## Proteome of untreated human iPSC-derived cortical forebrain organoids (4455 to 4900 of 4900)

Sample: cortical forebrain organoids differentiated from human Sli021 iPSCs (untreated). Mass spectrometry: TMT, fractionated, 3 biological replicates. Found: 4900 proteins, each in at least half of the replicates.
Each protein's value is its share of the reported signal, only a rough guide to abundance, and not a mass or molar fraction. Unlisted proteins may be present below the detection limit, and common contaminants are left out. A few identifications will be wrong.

gene	protein name	amount (ppm)
CYTH3	Cytohesin-3	11
RASA4B	Ras GTPase-activating protein 4B	11
MLLT1	Protein ENL	11
DHRS11	Dehydrogenase/reductase SDR family member 11	11
SLC31A1	High affinity copper uptake protein 1	11
POP4	Ribonuclease P protein subunit p29	11
CRISPLD1	Cysteine-rich secretory protein LCCL domain-containing 1	11
ELMOD1	ELMO domain-containing protein 1	11
CTSL	Procathepsin L	11
ACVR2A	Activin receptor type-2A	11
STAT5B	Signal transducer and activator of transcription 5B	11
RFTN2	Raftlin-2	10
EPHA5	Ephrin type-A receptor 5	10
NOP9	Nucleolar protein 9	10
COX15	Heme A synthase COX15	10
CCDC97	Coiled-coil domain-containing protein 97	10
RNF2	E3 ubiquitin-protein ligase RING2	10
SLC25A23	Mitochondrial adenyl nucleotide antiporter SLC25A23	10
SAP30	Histone deacetylase complex subunit SAP30	10
MAFF	Transcription factor MafF	10
GPALPP1	GPALPP motifs-containing protein 1	10
AGT	Angiotensinogen	10
MGAT2	Alpha-1,6-mannosyl-glycoprotein 2-beta-N-acetylglucosaminyltransferase	10
RPIA	Ribose-5-phosphate isomerase	10
SLC25A53	Solute carrier family 25 member 53	10
MPRIP	Myosin phosphatase Rho-interacting protein	10
GRID2	Glutamate receptor ionotropic, delta-2	10
GAB2	GRB2-associated-binding protein 2	10
MRI1	Methylthioribose-1-phosphate isomerase	10
ATG5	Autophagy protein 5	10
STON1	Stonin-1	10
NR2C2	Nuclear receptor subfamily 2 group C member 2	10
CMTM4	CKLF-like MARVEL transmembrane domain-containing protein 4	10
NT5C	5'(3')-deoxyribonucleotidase, cytosolic type	10
ADGRG2	Adhesion G-protein coupled receptor G2	10
ARHGAP21	Rho GTPase-activating protein 21	10
URB2	Unhealthy ribosome biogenesis protein 2 homolog	10
MAN2A2	Alpha-mannosidase 2x	10
PIP5K1A	Phosphatidylinositol 4-phosphate 5-kinase type-1 alpha	10
DUSP23	Dual specificity protein phosphatase 23	10
ALKBH4	Alpha-ketoglutarate-dependent dioxygenase alkB homolog 4	10
NISCH	Nischarin	10
PURG	Purine-rich element-binding protein gamma	10
OGFOD1	Prolyl 3-hydroxylase OGFOD1	10
CMSS1	Protein CMSS1	10
ITPRID2	Protein ITPRID2	10
HS1BP3	HCLS1-binding protein 3	10
AP5Z1	AP-5 complex subunit zeta-1	10
MGA	MAX gene-associated protein	10
PDGFRB	Platelet-derived growth factor receptor beta	10
ARHGEF18	Rho guanine nucleotide exchange factor 18	10
MTHFD1L	Monofunctional C1-tetrahydrofolate synthase, mitochondrial	9.9
NCOR1	Nuclear receptor corepressor 1	9.9
FUT11	GDP-fucose protein O-fucosyltransferase 4	9.9
ALDH1A2	Retinal dehydrogenase 2	9.9
MON1B	Vacuolar fusion protein MON1 homolog B	9.9
MAN1B1	Endoplasmic reticulum mannosyl-oligosaccharide 1,2-alpha-mannosidase	9.9
TOP3B	DNA topoisomerase 3-beta-1	9.9
TP53BP2	Apoptosis-stimulating of p53 protein 2	9.9
MVB12A	Multivesicular body subunit 12A	9.9
CSNK1E	Casein kinase I isoform epsilon	9.8
MPDU1	Mannose-P-dolichol utilization defect 1 protein	9.8
SLC67A1	Solute carrier family 67 member A1	9.8
LIN7A	Protein lin-7 homolog A	9.7
HSP90AB4P	Putative heat shock protein HSP 90-beta 4	9.7
DOHH	Deoxyhypusine hydroxylase	9.7
GABPB1	GA-binding protein subunit beta-1	9.7
MDN1	Midasin	9.7
FAM114A1	Protein NOXP20	9.7
ATM	Serine-protein kinase ATM	9.7
NAA16	N-alpha-acetyltransferase 16, NatA auxiliary subunit	9.7
NLRX1	NLR family member X1	9.7
SFRP1	Secreted frizzled-related protein 1	9.6
USF1	Upstream stimulatory factor 1	9.6
CACNB1	Voltage-dependent L-type calcium channel subunit beta-1	9.6
GTF3C3	General transcription factor 3C polypeptide 3	9.6
PTBP3	Polypyrimidine tract-binding protein 3	9.6
LTN1	E3 ubiquitin-protein ligase listerin	9.6
ARID4B	AT-rich interactive domain-containing protein 4B	9.6
TSC22D2	TSC22 domain family protein 2	9.6
PMP2	Myelin P2 protein	9.5
QRSL1	Glutamyl-tRNA(Gln) amidotransferase subunit A, mitochondrial	9.5
CCNK	Cyclin-K	9.5
PIK3R2	Phosphatidylinositol 3-kinase regulatory subunit beta	9.5
RBKS	Ribokinase	9.5
BRD1	Bromodomain-containing protein 1	9.5
COG6	Conserved oligomeric Golgi complex subunit 6	9.5
PGAM4	Probable phosphoglycerate mutase 4	9.5
DDB2	DNA damage-binding protein 2	9.5
TSC1	Hamartin	9.4
RAB3B	Ras-related protein Rab-3B	9.4
EPB41L5	Band 4.1-like protein 5	9.4
CDK2	Cyclin-dependent kinase 2	9.4
P3H1	Prolyl 3-hydroxylase 1	9.4
MEGF8	Multiple epidermal growth factor-like domains protein 8	9.3
BBC3	Bcl-2-binding component 3, isoforms 1/2	9.3
MOCS3	Adenylyltransferase and sulfurtransferase MOCS3	9.3
LMCD1	LIM and cysteine-rich domains protein 1	9.3
SPR	Sepiapterin reductase	9.3
C5orf22	UPF0489 protein C5orf22	9.3
TMLHE	Trimethyllysine dioxygenase, mitochondrial	9.3
TELO2	Telomere length regulation protein TEL2 homolog	9.2
DUS2	tRNA-dihydrouridine(20) synthase [NAD(P)+]-like	9.2
GALM	Galactose mutarotase	9.2
SNX24	Sorting nexin-24	9.2
INTS5	Integrator complex subunit 5	9.2
TMEM214	Transmembrane protein 214	9.2
RIPOR1	Rho family-interacting cell polarization regulator 1	9.2
CEP170B	Centrosomal protein of 170 kDa protein B	9.2
APBB1	Amyloid beta precursor protein binding family B member 1	9.1
PGBD5	PiggyBac transposable element-derived protein 5	9.1
HERC2	E3 ubiquitin-protein ligase HERC2	9.1
PPP1R3D	Protein phosphatase 1 regulatory subunit 3D	9
FAM91A1	Protein FAM91A1	9
MLLT11	Protein AF1q	9
ATP2B3	Plasma membrane calcium-transporting ATPase 3	9
LYZ	Lysozyme C	9
CCNL1	Cyclin-L1	9
KCTD16	BTB/POZ domain-containing protein KCTD16	8.9
DGKE	Diacylglycerol kinase epsilon	8.9
ZNF462	Zinc finger protein 462	8.9
OVCA2	Esterase OVCA2	8.8
CFHR1	Complement factor H-related protein 1	8.8
MAN2B2	Epididymis-specific alpha-mannosidase	8.8
SNX29	Sorting nexin-29	8.8
MAVS	Mitochondrial antiviral-signaling protein	8.8
GALK2	N-acetylgalactosamine kinase	8.7
NR2F2	COUP transcription factor 2	8.7
RBMX2	RNA-binding motif protein, X-linked 2	8.7
TAF9	Transcription initiation factor TFIID subunit 9	8.7
KCTD21	BTB/POZ domain-containing protein KCTD21	8.7
TUT1	Speckle targeted PIP5K1A-regulated poly(A) polymerase	8.7
RPP30	Ribonuclease P protein subunit p30	8.6
RBM45	RNA-binding protein 45	8.6
EHBP1L1	EH domain-binding protein 1-like protein 1	8.6
ADGRB1	Adhesion G protein-coupled receptor B1	8.6
SNX18	Sorting nexin-18	8.6
SERPINI2	Serpin I2	8.5
ME1	NADP-dependent malic enzyme	8.5
DHX57	Putative ATP-dependent RNA helicase DHX57	8.5
CLCN4	H(+)/Cl(-) exchange transporter 4	8.5
GPX3	Glutathione peroxidase 3	8.5
LRRC8D	Volume-regulated anion channel subunit LRRC8D	8.5
RRAGD	Ras-related GTP-binding protein D	8.5
SCO2	Protein SCO2 homolog, mitochondrial	8.5
RIMS3	Regulating synaptic membrane exocytosis protein 3	8.4
CAMP	Cathelicidin antimicrobial peptide	8.4
PRCC	Proline-rich protein PRCC	8.4
VMA22	Vacuolar ATPase assembly protein VMA22	8.3
NOC2L	Nucleolar complex protein 2 homolog	8.3
LRRFIP2	Leucine-rich repeat flightless-interacting protein 2	8.3
CUX1	Homeobox protein cut-like 1	8.3
MAN1A2	Mannosyl-oligosaccharide 1,2-alpha-mannosidase IB	8.3
SCAF8	SR-related and CTD-associated factor 8	8.3
SRGAP1	SLIT-ROBO Rho GTPase-activating protein 1	8.3
ATG16L1	Autophagy-related protein 16-1	8.3
TAF1	Transcription initiation factor TFIID subunit 1	8.2
CPNE7	Copine-7	8.2
CLCN5	H(+)/Cl(-) exchange transporter 5	8.2
SLC12A5	Solute carrier family 12 member 5	8.2
TMEM41B	Transmembrane protein 41B	8.2
CSTF2T	Cleavage stimulation factor subunit 2 tau variant	8.2
DOP1B	Protein DOP1B	8.2
MED21	Mediator of RNA polymerase II transcription subunit 21	8.1
ULK3	Serine/threonine-protein kinase ULK3	8.1
ARRB2	Beta-arrestin-2	8.1
DCAF1	DDB1- and CUL4-associated factor 1	8.1
ZYG11B	Protein zyg-11 homolog B	8.1
MB21D2	Nucleotidyltransferase MB21D2	8.1
ERCC4	DNA repair endonuclease XPF	8
TPM2	Tropomyosin beta chain	8
GJA1	Gap junction alpha-1 protein	8
NOL8	Nucleolar protein 8	8
RINT1	RAD50-interacting protein 1	8
PLA2G6	85/88 kDa calcium-independent phospholipase A2	8
FGF13	Fibroblast growth factor 13	7.9
MROH1	Maestro heat-like repeat-containing protein family member 1	7.9
SALL3	Sal-like protein 3	7.9
RAB11FIP2	Rab11 family-interacting protein 2	7.9
RBM4B	RNA-binding protein 4B	7.9
PGM5	Phosphoglucomutase-like protein 5	7.9
MTX3	Metaxin-3	7.9
FAM171A1	Protein FAM171A1	7.9
RAP1A	Ras-related protein Rap-1A	7.8
ITM2B	Integral membrane protein 2B	7.8
MTMR10	Myotubularin-related protein 10	7.8
LETMD1	LETM1 domain-containing protein 1	7.8
SYNGAP1	Ras/Rap GTPase-activating protein SynGAP	7.8
NUDT10	Diphosphoinositol polyphosphate phosphohydrolase 3-alpha	7.8
THNSL1	Threonine synthase-like 1	7.7
ARHGEF40	Rho guanine nucleotide exchange factor 40	7.7
NPTXR	Neuronal pentraxin receptor	7.7
EHD4	EH domain-containing protein 4	7.7
SNTB2	Beta-2-syntrophin	7.6
TBL3	Transducin beta-like protein 3	7.6
DPY19L1	Protein C-mannosyl-transferase DPY19L1	7.6
FNTB	Protein farnesyltransferase subunit beta	7.6
TCEAL2	Transcription elongation factor A protein-like 2	7.5
MRPL50	Large ribosomal subunit protein mL50	7.5
SLMAP	Sarcolemmal membrane-associated protein	7.5
IMPDH1	Inosine-5'-monophosphate dehydrogenase 1	7.5
ARHGAP17	Rho GTPase-activating protein 17	7.5
HPR	Haptoglobin-related protein	7.5
ZNF622	Cytoplasmic 60S subunit biogenesis factor ZNF622	7.5
SLC1A4	Neutral amino acid transporter A	7.5
GATAD2B	Transcriptional repressor p66-beta	7.5
USF2	Upstream stimulatory factor 2	7.4
ITPR3	Inositol 1,4,5-trisphosphate-gated calcium channel ITPR3	7.4
GRIA4	Glutamate receptor 4	7.4
CBX8	Chromobox protein homolog 8	7.3
HYPK	Huntingtin-interacting protein K	7.3
SGF29	SAGA-associated factor 29	7.3
LRFN5	Leucine-rich repeat and fibronectin type-III domain-containing protein 5	7.3
EPM2A	Laforin	7.3
ZNF316	Zinc finger protein 316	7.3
BRMS1L	Breast cancer metastasis-suppressor 1-like protein	7.2
KCTD8	BTB/POZ domain-containing protein KCTD8	7.2
ARHGAP39	Rho GTPase-activating protein 39	7.2
KHDRBS2	KH domain-containing, RNA-binding, signal transduction-associated protein 2	7.2
CELSR1	Cadherin EGF LAG seven-pass G-type receptor 1	7.2
MRPL14	Large ribosomal subunit protein uL14m	7.1
DARS2	Aspartate--tRNA ligase, mitochondrial	7.1
TIMM21	Mitochondrial import inner membrane translocase subunit Tim21	7.1
TTC8	Tetratricopeptide repeat protein 8	7.1
ERBIN	Erbin	7.1
INTS13	Integrator complex subunit 13	7
UNC13B	Protein unc-13 homolog B	7
RFC1	Replication factor C subunit 1	7
DENND5A	DENN domain-containing protein 5A	7
MED14	Mediator of RNA polymerase II transcription subunit 14	6.9
KALRN	Kalirin	6.9
TRIP11	Thyroid receptor-interacting protein 11	6.9
GATC	Glutamyl-tRNA(Gln) amidotransferase subunit C, mitochondrial	6.9
MED22	Mediator of RNA polymerase II transcription subunit 22	6.9
YIF1A	Protein YIF1A	6.8
KCTD7	BTB/POZ domain-containing protein KCTD7	6.8
RASAL2	Ras GTPase-activating protein nGAP	6.8
C2orf72	Uncharacterized protein C2orf72	6.7
CDK17	Cyclin-dependent kinase 17	6.7
KCTD15	BTB/POZ domain-containing protein KCTD15	6.7
GRIK2	Glutamate receptor ionotropic, kainate 2	6.7
CDH6	Cadherin-6	6.7
TRMT5	tRNA (guanine(37)-N(1))-methyltransferase	6.7
NDN	Necdin	6.6
UBR3	E3 ubiquitin-protein ligase UBR3	6.6
UQCC1	Ubiquinol-cytochrome c reductase complex assembly factor 1	6.6
WDR54	WD repeat-containing protein 54	6.6
TCTN3	Tectonic-3	6.6
PM20D2	Xaa-Arg dipeptidase	6.6
KDM5B	Lysine-specific demethylase 5B	6.5
ARHGAP23	Rho GTPase-activating protein 23	6.5
PAK4	Serine/threonine-protein kinase PAK 4	6.5
FKBP5	Peptidyl-prolyl cis-trans isomerase FKBP5	6.5
RIC8B	Chaperone Ric-8B	6.5
NRP1	Neuropilin-1	6.5
AGAP1	Arf-GAP with GTPase, ANK repeat and PH domain-containing protein 1	6.4
PCGF2	Polycomb group RING finger protein 2	6.4
LARP4	La-related protein 4	6.4
ASCC2	Activating signal cointegrator 1 complex subunit 2	6.4
MTCL2	Microtubule cross-linking factor 2	6.4
BAG4	BAG family molecular chaperone regulator 4	6.3
PLXNC1	Plexin-C1	6.3
KIAA1549	UPF0606 protein KIAA1549	6.3
POLE4	DNA polymerase epsilon subunit 4	6.3
TRMT11	tRNA (guanine(10)-N(2))-methyltransferase TRMT11	6.3
ZNF24	Zinc finger protein 24	6.3
NR2F1	COUP transcription factor 1	6.2
UTP14A	U3 small nucleolar RNA-associated protein 14 homolog A	6.2
UBAC1	Ubiquitin-associated domain-containing protein 1	6.2
C4BPB	C4b-binding protein beta chain	6.2
HMOX1	Heme oxygenase 1	6.1
PARG	Poly(ADP-ribose) glycohydrolase	6.1
PCDHGB7	Protocadherin gamma-B7	6.1
SPINDOC	Spindlin interactor and repressor of chromatin-binding protein	6.1
DMAP1	DNA methyltransferase 1-associated protein 1	6.1
ALG13	UDP-N-acetylglucosamine transferase subunit ALG13	6.1
VAMP1	Vesicle-associated membrane protein 1	6
ENSA	Alpha-endosulfine	6
MSTO1	Protein misato homolog 1	6
CDR2L	Cerebellar degeneration-related protein 2-like	6
ICAM5	Intercellular adhesion molecule 5	6
ACSS3	Acyl-CoA synthetase short-chain family member 3, mitochondrial	5.9
WASHC2A	WASH complex subunit 2A	5.9
CAB39L	Calcium-binding protein 39-like	5.9
NMT2	Glycylpeptide N-tetradecanoyltransferase 2	5.9
SNAP47	Synaptosomal-associated protein 47	5.9
GPCPD1	Glycerophosphocholine phosphodiesterase GPCPD1	5.9
DNTTIP2	Deoxynucleotidyltransferase terminal-interacting protein 2	5.9
PARVA	Alpha-parvin	5.9
DGKQ	Diacylglycerol kinase theta	5.9
GDPGP1	GDP-D-glucose phosphorylase 1	5.9
ARHGEF4	Rho guanine nucleotide exchange factor 4	5.8
ASCC1	Activating signal cointegrator 1 complex subunit 1	5.8
USP4	Ubiquitin carboxyl-terminal hydrolase 4	5.8
HDAC3	Histone deacetylase 3	5.8
EXOC6	Exocyst complex component 6	5.8
TTN	Titin	5.7
CNOT4	CCR4-NOT transcription complex subunit 4	5.7
TFE3	Transcription factor E3	5.7
MAP2K7	Dual specificity mitogen-activated protein kinase kinase 7	5.7
PKN2	Serine/threonine-protein kinase N2	5.7
PDE1B	Dual specificity calcium/calmodulin-dependent 3',5'-cyclic nucleotide phosphodiesterase 1B	5.6
SNTB1	Beta-1-syntrophin	5.6
RAPGEF6	Rap guanine nucleotide exchange factor 6	5.6
TMEM178B	Transmembrane protein 178B	5.6
C2CD4C	C2 calcium-dependent domain-containing protein 4C	5.6
KIF4A	Chromosome-associated kinesin KIF4A	5.5
NEFH	Neurofilament heavy polypeptide	5.5
TOMM22	Mitochondrial import receptor subunit TOM22 homolog	5.5
SUFU	Suppressor of fused homolog	5.5
RCOR2	REST corepressor 2	5.4
LRRC1	Leucine-rich repeat-containing protein 1	5.4
BOD1L1	Biorientation of chromosomes in cell division protein 1-like 1	5.4
DENND6A	Protein DENND6A	5.4
SERPINA6	Corticosteroid-binding globulin	5.4
MAGI2	Membrane-associated guanylate kinase, WW and PDZ domain-containing protein 2	5.4
RHOG	Rho-related GTP-binding protein RhoG	5.4
RRAGC	Ras-related GTP-binding protein C	5.3
EXOG	Nuclease EXOG, mitochondrial	5.3
RAF1	RAF proto-oncogene serine/threonine-protein kinase	5.3
IKBKB	Inhibitor of nuclear factor kappa-B kinase subunit beta	5.3
CDC27	Cell division cycle protein 27 homolog	5.3
ARHGAP33	Rho GTPase-activating protein 33	5.2
USP32	Ubiquitin carboxyl-terminal hydrolase 32	5.2
GABPA	GA-binding protein alpha chain	5.2
RFX3	Transcription factor RFX3	5.2
IQSEC3	IQ motif and SEC7 domain-containing protein 3	5.1
ARMC9	LisH domain-containing protein ARMC9	5.1
CACNB3	Voltage-dependent L-type calcium channel subunit beta-3	5.1
SLIT2	Slit homolog 2 protein	5
DDX59	Probable ATP-dependent RNA helicase DDX59	5
CNNM3	Metal transporter CNNM3	5
MAPK12	Mitogen-activated protein kinase 12	5
DOCK3	Dedicator of cytokinesis protein 3	4.9
SEPHS2	Selenide, water dikinase 2	4.9
CAND2	Cullin-associated NEDD8-dissociated protein 2	4.9
DENND4C	DENN domain-containing protein 4C	4.9
EIF1AD	Probable RNA-binding protein EIF1AD	4.9
FRYL	Protein furry homolog-like	4.9
SRPK1	SRSF protein kinase 1	4.9
PPIP5K1	Inositol hexakisphosphate and diphosphoinositol-pentakisphosphate kinase 1	4.8
LAMTOR3	Ragulator complex protein LAMTOR3	4.8
ELMO2	Engulfment and cell motility protein 2	4.8
RFX1	MHC class II regulatory factor RFX1	4.8
AATF	Protein AATF	4.7
MRPL21	Large ribosomal subunit protein bL21m	4.7
CTNNA3	Catenin alpha-3	4.7
LIG1	DNA ligase 1	4.6
PPM1H	Protein phosphatase 1H	4.6
MPHOSPH8	M-phase phosphoprotein 8	4.6
KIT	Mast/stem cell growth factor receptor Kit	4.5
CLVS2	Clavesin-2	4.5
PDE4D	3',5'-cyclic-AMP phosphodiesterase 4D	4.5
WDR11	WD repeat-containing protein 11	4.4
CDC23	Cell division cycle protein 23 homolog	4.4
LIN7B	Protein lin-7 homolog B	4.4
PDZD11	PDZ domain-containing protein 11	4.4
WASHC2C	WASH complex subunit 2C	4.4
KMT2A	Histone-lysine N-methyltransferase 2A	4.3
MTA3	Metastasis-associated protein MTA3	4.3
NDOR1	NADPH-dependent diflavin oxidoreductase 1	4.3
SPHK2	Sphingosine kinase 2	4.3
PRPF40B	Pre-mRNA-processing factor 40 homolog B	4.3
TCF25	Ribosome quality control complex subunit TCF25	4.3
DLG2	Disks large homolog 2	4.3
TRAF2	TNF receptor-associated factor 2	4.2
CDH4	Cadherin-4	4.2
FHIP1B	FHF complex subunit HOOK-interacting protein 1B	4.2
PHYHIP	Phytanoyl-CoA hydroxylase-interacting protein	4.2
CUEDC1	CUE domain-containing protein 1	4.1
EP400	E1A-binding protein p400	4
SUMO4	Small ubiquitin-related modifier 4	4
VAMP3	Vesicle-associated membrane protein 3	4
IREB2	Iron-responsive element-binding protein 2	4
AK5	Adenylate kinase isoenzyme 5	4
GNL2	Nucleolar GTP-binding protein 2	4
LRCH1	Leucine-rich repeat and calponin homology domain-containing protein 1	3.9
THOC6	THO complex subunit 6	3.8
POMP	Proteasome maturation protein	3.7
P0DOX6	Immunoglobulin mu heavy chain	3.7
DCP1B	mRNA-decapping enzyme 1B	3.6
SHANK1	SH3 and multiple ankyrin repeat domains protein 1	3.6
HEATR6	HEAT repeat-containing protein 6	3.5
H2BC21	Histone H2B type 2-E	3.5
ERBB4	Receptor tyrosine-protein kinase erbB-4	3.4
CSNK1D	Casein kinase I isoform delta	3.4
CNNM2	Metal transporter CNNM2	3.4
B4GALT7	Beta-1,4-galactosyltransferase 7	3.4
SIGMAR1	Sigma non-opioid intracellular receptor 1	3.3
PRKAA2	5'-AMP-activated protein kinase catalytic subunit alpha-2	3.3
STK25	Serine/threonine-protein kinase 25	3.3
SLC12A6	Solute carrier family 12 member 6	3.3
OGDHL	2-oxoglutarate dehydrogenase-like, mitochondrial	3.2
NTRK3	NT-3 growth factor receptor	3.2
LMF1	Lipase maturation factor 1	3.2
JUNB	Transcription factor JunB	3.2
PAK5	Serine/threonine-protein kinase PAK 5	3.1
SEPTIN4	Septin-4	3.1
GFOD2	Glucose-fructose oxidoreductase domain-containing protein 2	3
CDK13	Cyclin-dependent kinase 13	3
PMM1	Phosphomannomutase 1	3
HID1	Protein HID1	3
CCDC80	Coiled-coil domain-containing protein 80	3
EPB41L4B	Band 4.1-like protein 4B	2.9
KPNA5	Importin subunit alpha-6	2.9
FOXRED1	FAD-dependent oxidoreductase domain-containing protein 1	2.9
FER1L4	Fer-1-like protein 4	2.8
ITPR1	Inositol 1,4,5-trisphosphate-gated calcium channel ITPR1	2.8
XPO4	Exportin-4	2.8
RRAGB	Ras-related GTP-binding protein B	2.7
PRRC2B	Protein PRRC2B	2.7
UTS2	Urotensin-2	2.7
ARFGEF2	Brefeldin A-inhibited guanine nucleotide-exchange protein 2	2.7
DCLK3	Serine/threonine-protein kinase DCLK3	2.7
RBM28	RNA-binding protein 28	2.6
CASP6	Caspase-6	2.6
ADCY2	Adenylate cyclase type 2	2.6
CPNE5	Copine-5	2.5
ZNF592	Zinc finger protein 592	2.5
SERPINA4	Kallistatin	2.4
STK11IP	Serine/threonine-protein kinase 11-interacting protein	2.3
WDR91	WD repeat-containing protein 91	2.2
RBM27	RNA-binding protein 27	2.1
CCT6B	T-complex protein 1 subunit zeta-2	1.9
MGLL	Monoglyceride lipase	1.9
ARSK	Arylsulfatase K	1.8
WASH6P	WAS protein family homolog 6	1.8
XPNPEP3	Xaa-Pro aminopeptidase 3	1.8
RIPK2	Receptor-interacting serine/threonine-protein kinase 2	1.8
PNPLA4	Patatin-like phospholipase domain-containing protein 4	1.7
POLD1	DNA polymerase delta catalytic subunit	1.7
ACTR3B	Actin-related protein 3B	1.6
ERO1B	ERO1-like protein beta	1.5
PRKCD	Protein kinase C delta type	1.4
DNAH9	Dynein axonemal heavy chain 9	1.4
RBM23	Probable RNA-binding protein 23	1.4
SOX3	Transcription factor SOX-3	1.3
MAGI3	Membrane-associated guanylate kinase, WW and PDZ domain-containing protein 3	1.3
TLK1	Serine/threonine-protein kinase tousled-like 1	1.3
CSNK1G1	Casein kinase I isoform gamma-1	1.2
CHD7	Chromodomain-helicase-DNA-binding protein 7	1.2
SLC25A40	Mitochondrial glutathione transporter SLC25A40	1.2
DYNC2H1	Cytoplasmic dynein 2 heavy chain 1	1.1
UTRN	Utrophin	1
ORM2	Alpha-1-acid glycoprotein 2	0.84
PTPN13	Tyrosine-protein phosphatase non-receptor type 13	0.76